Coronin (CORO1B) in Equus caballus

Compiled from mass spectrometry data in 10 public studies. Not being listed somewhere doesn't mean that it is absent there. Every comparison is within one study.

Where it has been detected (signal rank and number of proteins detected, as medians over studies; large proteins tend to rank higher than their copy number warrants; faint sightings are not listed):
uterine fluid: no. 130 of 360 (1 study)
synovial fluid: no. 220 of 670 (1 study)
endometrium: no. 520 of 2000 (1 study)
common digital extensor tendon: no. 730 of 3800 (1 study)
dental pulp: no. 370 of 880 (1 study)
deep digital flexor tendon: no. 820 of 3900 (1 study)
myofibroblasts: no. 760 of 3200 (1 study)
superficial digital flexor tendon: no. 940 of 4600 (1 study)
right atrium: no. 1100 of 3900 (2 studies, 1000 to 1200)
right ventricle: no. 1300 of 4600 (1 study)
left atrium: no. 1100 of 3100 (3 studies, 530 to 1200)
articular cartilage: no. 1200 of 3000 (1 study)
left ventricle: no. 1400 of 3600 (2 studies, 1200 to 1500)